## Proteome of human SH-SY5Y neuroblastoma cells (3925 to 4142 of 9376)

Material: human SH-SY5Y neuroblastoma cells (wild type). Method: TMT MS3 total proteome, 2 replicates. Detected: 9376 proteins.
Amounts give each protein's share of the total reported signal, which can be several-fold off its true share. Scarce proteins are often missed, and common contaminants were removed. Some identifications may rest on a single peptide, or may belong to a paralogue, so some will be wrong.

rank	gene_name	abundance (ppm)	seen_in
3925	TRAF6	59	2/2
3926	SPR	59	2/2
3927	PARVA	59	2/2
3928	INTS11	59	2/2
3929	GNAZ	59	2/2
3930	SEPHS1	59	2/2
3931	YEATS4	59	2/2
3932	TRABD	59	2/2
3933	APBB1	59	2/2
3934	CDK16	59	2/2
3935	FAM177A1	59	2/2
3936	CHUK	59	2/2
3937	PDPK1	59	2/2
3938	NFXL1	59	2/2
3939	AKAP8L	59	2/2
3940	UBE2F	59	2/2
3941	NFKBIB	59	2/2
3942	NME7	59	2/2
3943	ACP2	59	2/2
3944	SNRPE	59	2/2
3945	INTS8	59	2/2
3946	ZBED1	59	2/2
3947	DVL3	59	2/2
3948	RBM8A	59	2/2
3949	CEP350	59	2/2
3950	DNAJA3	59	2/2
3951	ATG2B	59	2/2
3952	MAP2K3	59	2/2
3953	ADGRL2	59	2/2
3954	CEP170B	59	2/2
3955	ADSS1	59	2/2
3956	TBPL1	59	2/2
3957	MAIP1	59	2/2
3958	FAM234A	59	2/2
3959	SS18	58	2/2
3960	EMD	58	2/2
3961	FAM76A	58	2/2
3962	PRR36	58	2/2
3963	MTX3	58	2/2
3964	TUT1	58	2/2
3965	RNASEH2C	58	2/2
3966	BLM	58	2/2
3967	FNDC3A	58	2/2
3968	RABGGTB	58	2/2
3969	CHMP6	58	2/2
3970	STK3	58	2/2
3971	NUDT16	58	2/2
3972	OBI1	58	2/2
3973	RNF2	58	2/2
3974	LYRM7	58	2/2
3975	VPS39	58	2/2
3976	DDX51	58	2/2
3977	TOMM20	58	2/2
3978	RRP8	58	2/2
3979	RABL2B	58	2/2
3980	POLG2	58	2/2
3981	TOE1	58	2/2
3982	VPS52	58	2/2
3983	SPCS2	58	2/2
3984	ZNF330	58	2/2
3985	INTS12	58	2/2
3986	PCGF2	58	2/2
3987	MARK2	58	2/2
3988	RPL7L1	58	2/2
3989	KCTD5	58	2/2
3990	RBMX2	58	2/2
3991	NOP9	58	2/2
3992	ZNF384	58	2/2
3993	SEMG2	58	1/2
3994	POM121	58	2/2
3995	NKIRAS2	58	2/2
3996	TRO	58	2/2
3997	SPG7	58	2/2
3998	IPO13	57	2/2
3999	NKTR	57	2/2
4000	ERBIN	57	2/2
4001	SLC39A10	57	2/2
4002	ZC3H7B	57	2/2
4003	PPP1R9A	57	2/2
4004	SIX5	57	2/2
4005	VAMP2	57	2/2
4006	BRD9	57	2/2
4007	UIMC1	57	2/2
4008	ZNF362	57	2/2
4009	SHARPIN	57	2/2
4010	ARL10	57	2/2
4011	ARX	57	2/2
4012	BCKDHA	57	2/2
4013	NCOA1	57	2/2
4014	FXN	56	2/2
4015	TTI1	56	2/2
4016	CIT	56	2/2
4017	MZT1	56	2/2
4018	DR1	56	2/2
4019	PTDSS1	56	2/2
4020	SPAG7	56	2/2
4021	ZNF91	56	2/2
4022	MIX23	56	2/2
4023	LPCAT2	56	2/2
4024	DCAF8	56	2/2
4025	FTSJ1	56	2/2
4026	LPCAT3	56	2/2
4027	MPI	56	2/2
4028	ATXN7L3B	56	2/2
4029	GINS1	56	2/2
4030	NFIA	56	2/2
4031	GDE1	56	2/2
4032	SPATS2	56	2/2
4033	PEX11B	56	2/2
4034	DGLUCY	56	2/2
4035	CALCOCO1	56	2/2
4036	LSM12	56	2/2
4037	SNTB2	56	2/2
4038	TRAPPC11	56	2/2
4039	MED24	56	2/2
4040	HAUS7	56	2/2
4041	STAT5A	56	2/2
4042	HID1	56	2/2
4043	CROCC2	56	2/2
4044	PLCD1	56	2/2
4045	KDSR	56	2/2
4046	NBN	56	2/2
4047	LRRC58	56	2/2
4048	HOOK1	56	2/2
4049	ARHGAP21	56	2/2
4050	MYO19	56	2/2
4051	ARSB	56	2/2
4052	DCP1B	56	2/2
4053	STX16	55	2/2
4054	POLA2	55	2/2
4055	RAB33A	55	2/2
4056	MED12	55	2/2
4057	LDB1	55	2/2
4058	INTS2	55	2/2
4059	CKM	55	2/2
4060	SRSF8	55	2/2
4061	GNAQ	55	2/2
4062	PAAF1	55	2/2
4063	LHPP	55	2/2
4064	NOM1	55	2/2
4065	BRD8	55	2/2
4066	EPHB2	55	2/2
4067	PDXK	55	2/2
4068	IL17RD	55	2/2
4069	TRAPPC10	55	2/2
4070	MTARC1	55	2/2
4071	MAN1B1	55	2/2
4072	CCDC9	55	2/2
4073	RP9	55	2/2
4074	GPC1	55	2/2
4075	PHACTR4	55	2/2
4076	NUDT4	55	2/2
4077	TCF3	55	2/2
4078	RYBP	55	2/2
4079	SLC27A3	55	2/2
4080	GALK1	55	2/2
4081	SSR4	55	2/2
4082	PURA	55	2/2
4083	TIMM10	55	2/2
4084	WDR74	55	2/2
4085	HMBOX1	55	2/2
4086	FIBP	55	2/2
4087	TST	55	2/2
4088	GALNT7	55	2/2
4089	TLE1	55	2/2
4090	XRCC4	55	2/2
4091	EMSY	55	2/2
4092	AGPAT3	54	2/2
4093	THTPA	54	2/2
4094	MYBL1	54	2/2
4095	ZNF148	54	2/2
4096	TSEN34	54	2/2
4097	TAF5	54	2/2
4098	AGPAT5	54	2/2
4099	PRXL2A	54	2/2
4100	TMX1	54	2/2
4101	COA4	54	2/2
4102	POMK	54	2/2
4103	HYPK	54	2/2
4104	MPV17	54	2/2
4105	LGMN	54	2/2
4106	GTF3C6	54	2/2
4107	MMTAG2	54	2/2
4108	SESTD1	54	2/2
4109	MRPL35	54	2/2
4110	ABHD10	54	2/2
4111	MTX1	54	2/2
4112	ARL14EP	54	2/2
4113	ALKBH2	54	1/2
4114	LRCH4	54	2/2
4115	SORBS3	54	2/2
4116	ZFYVE19	54	2/2
4117	CREB5	54	2/2
4118	KDM5C	54	2/2
4119	CLPTM1	54	2/2
4120	PTPN18	54	2/2
4121	NOP10	54	2/2
4122	NCOA6	54	2/2
4123	VPS37C	54	2/2
4124	MVD	54	2/2
4125	RAB5B	53	2/2
4126	SDR39U1	53	2/2
4127	MTMR6	53	2/2
4128	ZFHX2	53	2/2
4129	NUBPL	53	2/2
4130	ATP5ME	53	2/2
4131	PTCD1	53	2/2
4132	RNF5	53	2/2
4133	BRMS1	53	2/2
4134	TMEM11	53	2/2
4135	CRELD2	53	2/2
4136	AGTPBP1	53	2/2
4137	CLPTM1L	53	2/2
4138	KIAA0930	53	2/2
4139	GPATCH1	53	2/2
4140	FAM20B	53	2/2
4141	SSBP4	53	2/2
4142	CD276	53	2/2